**Proteins of noncancerous breast tissue adjacent to luminal A invasive ductal carcinoma (human) [1-477 of 1910]**

Surgeons took breast tissue at least 3 cm from the tumour edge in women with luminal A invasive ductal carcinoma, which is oestrogen- and progesterone-receptor positive and HER2 negative. None had chemotherapy or radiotherapy before surgery. Proteins were extracted from the frozen tissue, digested with trypsin and measured by label-free LC-MS/MS using spectral counts. Normal breast is mostly fat and fibrous stroma around a small amount of ductal and lobular epithelium.

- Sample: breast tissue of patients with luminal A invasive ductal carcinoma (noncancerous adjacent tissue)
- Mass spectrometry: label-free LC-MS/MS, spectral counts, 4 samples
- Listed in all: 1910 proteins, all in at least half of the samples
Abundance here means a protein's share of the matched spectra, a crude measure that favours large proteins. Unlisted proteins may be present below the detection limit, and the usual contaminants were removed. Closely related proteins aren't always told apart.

Rank	Gene	Accession	Amount (%)	Found in
1	ALB	P02768	5.5	4/4
2	COL6A3	P12111	1.7	4/4
3	COL14A1	Q05707	1.6	4/4
4	AHNAK	Q09666	1.6	4/4
5	FLNA	P21333	1.1	4/4
6	TF	P02787	1.1	4/4
7	PLEC	Q15149	1	4/4
8	DCN	P07585	1	4/4
9	IGHG1	P01857	0.98	4/4
10	ACTA2/ACTG2	P62736	0.88	4/4
11	LUM	P51884	0.81	4/4
12	C3	P01024	0.79	3/4
13	HSPG2	P98160	0.76	4/4
14	SPTAN1	Q13813	0.72	4/4
15	FBN1/FBN2	P35555	0.68	4/4
16	OGN	P20774	0.65	4/4
17	MYH11	P35749	0.64	4/4
18	COL6A1	P12109	0.63	4/4
19	SERPINA1/SERPINA2	P01009	0.49	4/4
20	FGB	P02675	0.48	4/4
21	GAPDHS/GAPDH	O14556	0.46	4/4
22	TLN1	Q9Y490	0.46	4/4
23	ANXA2P2/ANXA2	A6NMY6	0.46	4/4
24	COL6A2	P12110	0.45	4/4
25	FLNB	O75369	0.45	4/4
26	HBB	P68871	0.45	4/4
27	BGN	P21810	0.44	4/4
28	ACTN1/ACTN2/ACTN3	P12814	0.42	4/4
29	HPX	P02790	0.42	4/4
30	PRELP	P51888	0.42	4/4
31	CFH/CFHR3	P08603	0.41	4/4
32	COL1A2	P08123	0.41	4/4
33	POSTN	Q15063	0.41	4/4
34	LTF	P02788	0.4	4/4
35	FASN	P49327	0.39	4/4
36	COL1A1	P02452	0.39	4/4
37	HSPA1A/HSPA1B	P0DMV8	0.39	4/4
38	A2M/PZP	P01023	0.39	4/4
39	ENO1/ENO3	P06733	0.38	4/4
40	KRT19	P08727	0.38	3/4
41	IGHG2	P01859	0.38	4/4
42	ACTN4/SPTBN4	O43707	0.38	4/4
43	HBZ/HBA1	P02008	0.37	4/4
44	CP	P00450	0.36	4/4
45	IGHA1	P01876	0.36	4/4
46	PKM/PKLR	P14618	0.36	4/4
47	C4A/C4B	P0C0L4	0.33	4/4
48	H2BC12/H2BC12L/H2BC5/…	O60814	0.33	4/4
49	VCL	P18206	0.32	4/4
50	FN1	P02751	0.31	4/4
51	APOA1	P02647	0.31	4/4
52	H4C1	P62805	0.31	4/4
53	FGG	P02679	0.3	4/4
54	HP	P00738	0.3	4/4
55	HSPA8	P11142	0.29	4/4
56	KRT8	P05787	0.29	3/4
57	TUBB4A/TUBB4B	P04350	0.28	4/4
58	IQGAP1	P46940	0.27	4/4
59	ASPN	Q9BXN1	0.27	4/4
60	FGA	P02671	0.26	4/4
61	CLTCL1/CLTC	P53675	0.26	4/4
62	DYNC1H1	Q14204	0.26	4/4
63	ANXA6	P08133	0.26	4/4
64	HSP90B1/HSP90B2P	P14625	0.26	4/4
65	DPT	Q07507	0.25	4/4
66	GC	P02774	0.25	4/4
67	P0DOX7	P0DOX7	0.25	3/4
68	VCP	P55072	0.25	4/4
69	AZGP1	P25311	0.24	4/4
70	TUBAL3/TUBA1B	A6NHL2	0.24	4/4
71	PDIA3	P30101	0.24	4/4
72	ATP5F1B	P06576	0.24	4/4
73	LAMC1	P11047	0.24	4/4
74	SPTBN2/SPTB/SPTBN1	O15020	0.24	2/4
75	PGK1	P00558	0.23	4/4
76	TGFBI	Q15582	0.23	4/4
77	PLG/PLGLA	P00747	0.22	4/4
78	ANXA1	P04083	0.22	4/4
79	HNRNPA2B1	P22626	0.22	4/4
80	NID1	P14543	0.22	4/4
81	TPI1	P60174	0.22	4/4
82	ANXA5	P08758	0.22	4/4
83	HSP90AA1/HSP90AA2P/HSP90AA5P	P07900	0.22	4/4
84	TKT	P29401	0.22	4/4
85	LGALS1	P09382	0.21	4/4
86	HSPD1	P10809	0.21	4/4
87	LAMB2	P55268	0.21	4/4
88	KRT18/KRT35	P05783	0.2	4/4
89	PPIAL4E/PPIAL4H/PPIAL4C/…	A0A075B759	0.2	4/4
90	MSN	P26038	0.2	4/4
91	APOD	P05090	0.2	4/4
92	P4HB	P07237	0.2	4/4
93	IGHG3	P01860	0.2	4/4
94	DSP	P15924	0.19	4/4
95	F2	P00734	0.19	4/4
96	ATP5F1A	P25705	0.19	4/4
97	EEF2	P13639	0.19	4/4
98	DPYSL2	Q16555	0.18	4/4
99	EHD2	Q9NZN4	0.18	4/4
100	ALDOA/ALDOB	P04075	0.18	4/4
101	PYGB/PYGM	P11216	0.18	4/4
102	HSPA5	P11021	0.18	4/4
103	TAGLN	Q01995	0.18	4/4
104	SERPINC1	P01008	0.18	4/4
105	NUMA1	Q14980	0.18	4/4
106	UBA1	P22314	0.17	4/4
107	APOH	P02749	0.17	4/4
108	LMNB2	Q03252	0.17	4/4
109	IGHM	P01871	0.17	4/4
110	TPM1	P09493	0.17	4/4
111	EEF1A1/EEF1A2/EEF1A1P5	P68104	0.17	4/4
112	HADHA	P40939	0.17	4/4
113	ITIH2	P19823	0.16	4/4
114	CFB	P00751	0.16	4/4
115	HNRNPU	Q00839	0.16	4/4
116	H2AC4/H2AC25/H2AC6	P04908	0.16	3/4
117	CALR	P27797	0.16	4/4
118	APOB	P04114	0.16	4/4
119	MYO1C	O00159	0.15	4/4
120	COL6A6/COL6A5	A6NMZ7	0.15	4/4
121	GANAB	Q14697	0.15	4/4
122	ORM1	P02763	0.15	4/4
123	ITIH1	P19827	0.15	4/4
124	GSTP1	P09211	0.15	4/4
125	XRCC5	P13010	0.15	4/4
126	XRCC6	P12956	0.14	4/4
127	GLUD1/GLUD2	P00367	0.14	4/4
128	PIGR	P01833	0.14	4/4
129	IGLL5/IGLV2-11/IGLV2-8/…	B9A064	0.14	4/4
130	LAMA4	Q16363	0.14	4/4
131	HNRNPA3	P51991	0.14	4/4
132	MDH2	P40926	0.14	4/4
133	PRKDC	P78527	0.14	4/4
134	NID2	Q14112	0.14	4/4
135	PEBP1	P30086	0.14	4/4
136	PRDX1	Q06830	0.14	4/4
137	TNNC2/CALM1/CALM2/…	P02585	0.13	4/4
138	CFL1	P23528	0.13	4/4
139	YWHAZ	P63104	0.13	4/4
140	NCL	P19338	0.13	4/4
141	HNRNPA1/HNRNPA1L2	P09651	0.13	4/4
142	MYH10	P35580	0.13	4/4
143	CTSG	P08311	0.13	4/4
144	KRT7	P08729	0.13	4/4
145	FBLN1	P23142	0.13	4/4
146	TTR	P02766	0.13	4/4
147	CAVIN1	Q6NZI2	0.12	4/4
148	SELENBP1	Q13228	0.12	4/4
149	HNRNPK	P61978	0.12	4/4
150	A1BG	P04217	0.12	4/4
151	APOA4	P06727	0.12	4/4
152	TPM4/CCDC57	P67936	0.12	4/4
153	PDIA4	P13667	0.12	4/4
154	AHSG	P02765	0.12	4/4
155	ACADVL	P49748	0.12	4/4
156	HSP90AB1/HSP90AB4P/HSP90AB3P	P08238	0.12	4/4
157	KNG1	P01042	0.12	4/4
158	COL12A1	Q99715	0.12	4/4
159	IGHV7-4-1	A0A0J9YVY3	0.12	2/4
160	HSPB1	P04792	0.12	4/4
161	IGKC	P01834	0.12	4/4
162	MACROH2A1	O75367	0.12	4/4
163	WDR1	O75083	0.11	4/4
164	PPIB	P23284	0.11	4/4
165	SYNM	O15061	0.11	4/4
166	CPA3	P15088	0.11	4/4
167	CCT2	P78371	0.11	4/4
168	MYL12B/MYL12A	O14950	0.11	4/4
169	CMA1	P23946	0.11	4/4
170	SND1	Q7KZF4	0.11	4/4
171	LGALS3	P17931	0.11	4/4
172	ALDH1A1	P00352	0.11	3/4
173	CLU	P10909	0.11	4/4
174	VCAN	P13611	0.11	4/4
175	CANX	P27824	0.11	4/4
176	GDI2	P50395	0.11	4/4
177	IGHG4	P01861	0.11	4/4
178	FBLN2	P98095	0.11	4/4
179	GPI	P06744	0.11	4/4
180	SEPTIN7/SEPTIN14	Q16181	0.11	4/4
181	CNN1	P51911	0.1	4/4
182	TAGLN2	P37802	0.1	4/4
183	VWF	P04275	0.1	4/4
184	CTNNA1	P35221	0.1	4/4
185	COL18A1	P39060	0.1	4/4
186	CSRP1	P21291	0.1	4/4
187	HSPA9	P38646	0.1	4/4
188	HNRNPD	Q14103	0.1	4/4
189	PFN1	P07737	0.1	4/4
190	DHX9	Q08211	0.1	4/4
191	SERPINH1	P50454	0.1	4/4
192	PRSS29P/HPN/TPSB2/…	A6NIE9	0.1	3/4
193	OLFML1	Q6UWY5	0.099	4/4
194	ATP1A1/ATP1A3/ATP4A/…	P05023	0.098	4/4
195	AOC2/AOC3	O75106	0.097	4/4
196	TNC	P24821	0.096	4/4
197	JCHAIN	P01591	0.096	4/4
198	LMNB1	P20700	0.096	4/4
199	ADH1B/ADH1C/ADH1A	P00325	0.096	4/4
200	IDH1	O75874	0.095	4/4
201	EPPK1	P58107	0.094	4/4
202	PRDX2	P32119	0.094	4/4
203	HP1BP3	Q5SSJ5	0.093	4/4
204	ABI3BP	Q7Z7G0	0.092	4/4
205	RPL3/RPL3L	P39023	0.091	4/4
206	HNRNPR	O43390	0.09	4/4
207	LRP1	Q07954	0.09	4/4
208	TXNDC5	Q8NBS9	0.09	4/4
209	PARK7	Q99497	0.09	4/4
210	HNRNPL	P14866	0.089	4/4
211	SEPTIN2	Q15019	0.089	4/4
212	RACK1	P63244	0.089	4/4
213	PRDX6	P30041	0.089	4/4
214	VTN	P04004	0.089	4/4
215	ACTR3/ACTR3C/ACTR3B	P61158	0.089	4/4
216	CNDP2	Q96KP4	0.089	4/4
217	KTN1	Q86UP2	0.089	4/4
218	RPS4Y1/RPS4X/RPS4Y2	P22090	0.089	4/4
219	H1-4/H1-3	P10412	0.089	4/4
220	SOD2	P04179	0.089	4/4
221	PGAM2/PGAM1/PGAM4	P15259	0.088	4/4
222	PPL	O60437	0.088	4/4
223	RNH1	P13489	0.088	4/4
224	MYL6B/MYL6	P14649	0.088	4/4
225	PLIN1	O60240	0.088	4/4
226	AEBP1	Q8IUX7	0.087	4/4
227	LCP1	P13796	0.086	4/4
228	SDHA	P31040	0.086	4/4
229	MYOF	Q9NZM1	0.086	4/4
230	YWHAE	P62258	0.086	4/4
231	HADHB	P55084	0.086	4/4
232	DPYS/DPYSL3	Q14117	0.084	3/4
233	SOD1	P00441	0.084	4/4
234	TUFM	P49411	0.083	4/4
235	LDHA/LDHC/LDHAL6A	P00338	0.083	4/4
236	ACO2	Q99798	0.082	4/4
237	SERPINF1	P36955	0.082	4/4
238	TINAGL1	Q9GZM7	0.082	4/4
239	HRG	P04196	0.082	4/4
240	TRIM28	Q13263	0.082	4/4
241	HNRNPCL2/HNRNPCL3/HNRNPCL1/…	B2RXH8	0.082	4/4
242	S100A10	P60903	0.082	4/4
243	JUP	P14923	0.082	4/4
244	ITIH4	Q14624	0.081	4/4
245	RPS3A	P61247	0.08	4/4
246	COL4A1/COL4A5	P02462	0.08	4/4
247	ADH5	P11766	0.079	4/4
248	ILF3/STRBP	Q12906	0.079	4/4
249	ALDH7A1	P49419	0.079	4/4
250	SOD3	P08294	0.079	4/4
251	PLIN4	Q96Q06	0.079	4/4
252	PCOLCE	Q15113	0.079	4/4
253	STIP1	P31948	0.079	4/4
254	LPP	Q93052	0.079	4/4
255	FMOD	Q06828	0.078	4/4
256	CCT8	P50990	0.078	4/4
257	CAPN2	P17655	0.077	4/4
258	RPL4	P36578	0.077	4/4
259	RPN1	P04843	0.077	4/4
260	PRDX3	P30048	0.077	4/4
261	UGDH	O60701	0.076	4/4
262	MDH1	P40925	0.076	4/4
263	RRBP1	Q9P2E9	0.076	3/4
264	PDCD6IP	Q8WUM4	0.075	4/4
265	TCP1	P17987	0.075	4/4
266	IGLC7/IGLC6/IGLC2/…	A0M8Q6	0.075	3/4
267	NPM1	P06748	0.075	4/4
268	IDH2	P48735	0.075	4/4
269	RPLP2	P05387	0.074	4/4
270	LAMA5	O15230	0.074	4/4
271	SFPQ	P23246	0.074	4/4
272	LAMB1	P07942	0.073	4/4
273	RPS8	P62241	0.073	4/4
274	ACTC1/ACTA1	P68032	0.073	4/4
275	COL5A2/COL28A1	P05997	0.073	4/4
276	CTNND1	O60716	0.073	4/4
277	HNRNPM	P52272	0.073	4/4
278	ANXA3	P12429	0.072	4/4
279	CAVIN3	Q969G5	0.072	4/4
280	CCT5	P48643	0.072	4/4
281	AMBP	P02760	0.072	4/4
282	LTA4H	P09960	0.072	4/4
283	LAP3	P28838	0.072	4/4
284	ALDH9A1	P49189	0.072	4/4
285	OLFML3	Q9NRN5	0.071	4/4
286	PRDX5	P30044	0.071	4/4
287	ANXA4	P09525	0.071	4/4
288	ACTR2	P61160	0.071	4/4
289	H1-0	P07305	0.071	4/4
290	NME2P1/NME2	O60361	0.071	4/4
291	CCT7	Q99832	0.071	4/4
292	DDX17	Q92841	0.07	4/4
293	CAT	P04040	0.07	4/4
294	SAMHD1	Q9Y3Z3	0.07	4/4
295	CAPN1	P07384	0.07	4/4
296	COL15A1	P39059	0.07	4/4
297	VAT1	Q99536	0.07	4/4
298	CCT3	P49368	0.07	4/4
299	KHSRP	Q92945	0.07	4/4
300	CYB5R3	P00387	0.069	4/4
301	ORM2	P19652	0.068	4/4
302	CTSD	P07339	0.068	4/4
303	ITGB4	P16144	0.068	4/4
304	MVP	Q14764	0.068	4/4
305	PRKCSH	P14314	0.068	4/4
306	NDUFS1	P28331	0.068	4/4
307	DDAH2	O95865	0.068	4/4
308	CAPG	P40121	0.067	4/4
309	BLVRB	P30043	0.067	4/4
310	RPL10A	P62906	0.067	4/4
311	NONO	Q15233	0.067	4/4
312	PPP2R1A	P30153	0.066	4/4
313	PODN	Q7Z5L7	0.066	3/4
314	C4BPA	P04003	0.066	4/4
315	SERPINA3	P01011	0.065	4/4
316	RPS3	P23396	0.064	4/4
317	H3C1/H3-3A/H3-4/…	P68431	0.064	4/4
318	RPS7	P62081	0.064	4/4
319	EPHX1	P07099	0.064	4/4
320	FSCN1	Q16658	0.064	4/4
321	EEF1G	P26641	0.064	4/4
322	PDIA6	Q15084	0.063	4/4
323	CA1	P00915	0.063	4/4
324	PHGDH	O43175	0.063	4/4
325	EPRS1	P07814	0.063	4/4
326	SEPTIN9	Q9UHD8	0.062	4/4
327	RPLP0/RPLP0P6	P05388	0.062	4/4
328	CCT6A/CCT6B	P40227	0.062	4/4
329	ANPEP	P15144	0.061	4/4
330	RPL7A	P62424	0.061	4/4
331	ESD	P10768	0.061	4/4
332	OGDH/OGDHL	Q02218	0.061	4/4
333	ATIC	P31939	0.061	4/4
334	SRSF1	Q07955	0.06	4/4
335	GNB2	P62879	0.06	3/4
336	FHL1	Q13642	0.06	4/4
337	MYLK	Q15746	0.06	4/4
338	DDX39A/DDX39B	O00148	0.06	4/4
339	CAP2	P40123	0.06	4/4
340	HBD/HBE1	P02042	0.06	4/4
341	MAOB	P27338	0.059	4/4
342	CKAP4	Q07065	0.059	4/4
343	EIF5A/EIF5AL1/EIF5A2	P63241	0.059	4/4
344	ECHS1	P30084	0.059	4/4
345	BCAM	P50895	0.059	4/4
346	RPL8	P62917	0.059	4/4
347	AKAP12	Q02952	0.058	4/4
348	DDX1	Q92499	0.058	4/4
349	FBLN5	Q9UBX5	0.058	4/4
350	APOA2	P02652	0.058	4/4
351	CAP1	Q01518	0.058	2/4
352	EIF4A1	P60842	0.058	4/4
353	RPS19	P39019	0.058	4/4
354	ST13/ST13P4/ST13P5	P50502	0.058	4/4
355	CCT4	P50991	0.058	4/4
356	MFAP4	P55083	0.058	4/4
357	F13A1	P00488	0.058	4/4
358	PABPC1/PABPC3	P11940	0.058	4/4
359	CAV3/CAV1	P56539	0.058	4/4
360	ACAA2	P42765	0.058	4/4
361	SH3BGRL	O75368	0.057	4/4
362	GNAT3/GNAI2/GNAO1/…	A8MTJ3	0.057	4/4
363	ANXA11	P50995	0.057	3/4
364	MECP2	P51608	0.057	4/4
365	EMILIN1	Q9Y6C2	0.057	4/4
366	EFEMP1	Q12805	0.056	3/4
367	ACAT1	P24752	0.056	4/4
368	C1S	P09871	0.056	4/4
369	TALDO1	P37837	0.056	4/4
370	RPL5	P46777	0.056	4/4
371	COL3A1	P02461	0.056	4/4
372	TPP1	O14773	0.055	4/4
373	S100A11	P31949	0.055	4/4
374	PGD	P52209	0.054	4/4
375	ATP5PO	P48047	0.054	4/4
376	ESYT1	Q9BSJ8	0.054	4/4
377	AHCY	P23526	0.054	4/4
378	SERPING1	P05155	0.054	4/4
379	MATR3	P43243	0.054	4/4
380	DCTN2	Q13561	0.054	4/4
381	AFM	P43652	0.054	4/4
382	AKR1A1	P14550	0.054	4/4
383	ITGB1	P05556	0.053	4/4
384	GPX1	P07203	0.053	4/4
385	CLIC1	O00299	0.053	4/4
386	PDLIM7	Q9NR12	0.053	4/4
387	DBI	P07108	0.053	4/4
388	ITGA6	P23229	0.052	4/4
389	UQCRC2	P22695	0.052	4/4
390	RAB7A	P51149	0.052	4/4
391	MAP4	P27816	0.052	4/4
392	SRI	P30626	0.052	4/4
393	RPL6	Q02878	0.051	4/4
394	COL4A2	P08572	0.051	4/4
395	RPS16	P62249	0.051	4/4
396	RPS17	P08708	0.051	4/4
397	TXN	P10599	0.051	4/4
398	SERPIND1	P05546	0.051	4/4
399	PTBP3/PTBP1	O95758	0.051	3/4
400	EPB41L2	O43491	0.051	4/4
401	COPA	P53621	0.05	4/4
402	CAST	P20810	0.05	4/4
403	HNRNPUL2	Q1KMD3	0.05	4/4
404	TMSB4X	P62328	0.05	4/4
405	ILK	Q13418	0.05	4/4
406	COMT	P21964	0.05	4/4
407	C1R	P00736	0.05	4/4
408	CFD	P00746	0.049	4/4
409	SFRP1	Q8N474	0.049	4/4
410	EHD4	Q9H223	0.049	4/4
411	PCBP1	Q15365	0.049	3/4
412	AGRN	O00468	0.049	4/4
413	SUCLG2	Q96I99	0.049	4/4
414	RPL30	P62888	0.049	4/4
415	HEXB	P07686	0.049	4/4
416	CPNE3/CPNE6/CPNE8/…	O75131	0.049	4/4
417	MYL9	P24844	0.049	4/4
418	RPSA	P08865	0.049	4/4
419	WARS1	P23381	0.048	4/4
420	PA2G4	Q9UQ80	0.048	4/4
421	PPA1	Q15181	0.048	4/4
422	LDHB	P07195	0.048	4/4
423	HADH	Q16836	0.048	4/4
424	PFKL	P17858	0.048	4/4
425	RPL17	P18621	0.048	4/4
426	HSPE1	P61604	0.048	4/4
427	SLC4A1	P02730	0.048	4/4
428	RPS13	P62277	0.047	4/4
429	PLS3/PLS1	P13797	0.047	4/4
430	CAPZA1	P52907	0.047	4/4
431	PGM1	P36871	0.047	4/4
432	PHB2	Q99623	0.047	4/4
433	GDI1	P31150	0.047	4/4
434	AP2B1	P63010	0.047	4/4
435	PHB1	P35232	0.047	4/4
436	GAA	P10253	0.047	4/4
437	TPM3	P06753	0.047	4/4
438	PGLYRP2	Q96PD5	0.047	4/4
439	VDAC1	P21796	0.047	4/4
440	TUBB8B/TUBB/TUBB1	A6NNZ2	0.047	4/4
441	S100A13	Q99584	0.047	4/4
442	CTNNB1	P35222	0.047	4/4
443	BANF1	O75531	0.046	4/4
444	PMP2/FABP4	P02689	0.046	4/4
445	LMAN1	P49257	0.046	4/4
446	PDLIM1	O00151	0.046	4/4
447	DLD	P09622	0.046	4/4
448	GATD3	P0DPI2	0.046	4/4
449	TMEM43	Q9BTV4	0.046	4/4
450	PRKAR2A	P13861	0.046	4/4
451	FKBP4	Q02790	0.046	4/4
452	NCBP2AS2	Q69YL0	0.046	4/4
453	CBR1	P16152	0.046	3/4
454	PLIN3	O60664	0.046	4/4
455	YWHAB	P31946	0.045	4/4
456	ASPH	Q12797	0.045	4/4
457	HMGB1P1/HMGB1/SP100	B2RPK0	0.045	4/4
458	ARHGDIA	P52565	0.045	4/4
459	SRSF3	P84103	0.045	4/4
460	ILF2	Q12905	0.045	4/4
461	RPL12	P30050	0.045	4/4
462	LGALS3BP	Q08380	0.045	4/4
463	ALDH2	P05091	0.045	3/4
464	ADD1/ADD2	P35611	0.045	4/4
465	HNRNPH1	P31943	0.045	4/4
466	EEF1B2	P24534	0.044	4/4
467	C5	P01031	0.044	4/4
468	RPS12	P25398	0.044	4/4
469	RPL27	P61353	0.044	4/4
470	EZR	P15311	0.044	4/4
471	DDB1	Q16531	0.044	4/4
472	CRYAB	P02511	0.044	4/4
473	PTBP1	P26599	0.044	2/4
474	RUVBL2	Q9Y230	0.043	4/4
475	LRG1	P02750	0.043	4/4
476	APCS	P02743	0.043	4/4
477	SYNCRIP	O60506	0.043	4/4

Extracellular matrix proteins dominate the list, including collagens VI, XIV and I and the small proteoglycans decorin, lumican, mimecan and prolargin. Abundant plasma proteins (albumin, transferrin, immunoglobulins, fibrinogen, haemoglobin) reflect blood held in the tissue. Smooth muscle myosin-11 and actin point to vessel walls and myoepithelium, and keratin 19 marks luminal epithelium.